Benzyl alcohol

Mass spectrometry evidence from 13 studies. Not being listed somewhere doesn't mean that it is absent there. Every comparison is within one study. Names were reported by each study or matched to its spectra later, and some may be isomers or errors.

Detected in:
blood plasma (Homo sapiens)  3 studies
feces (Homo sapiens)  2 studies
blood serum (Bos indicus)  1 study
blood plasma (Capra hircus)  1 study
liver (Homo sapiens)  1 study
kidney cortex (Mus musculus)  1 study
liver (Mus musculus)  1 study
heart (Mus musculus)  1 study
whole plant (Oryza sativa)  1 study

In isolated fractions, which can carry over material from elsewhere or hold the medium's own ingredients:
leaf, apoplastic fluid (Arabidopsis thaliana)  1 study

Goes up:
conventional microbiota vs germ-free, in cecal contents of adult male Swiss Webster mice: 5.7-fold (n=3)
conventional microbiota vs germ-free, in feces of adult male Swiss Webster mice: 3.5-fold (n=3)
conventional microbiota vs germ-free, in urine of adult male Swiss Webster mice: 120-fold (n=3)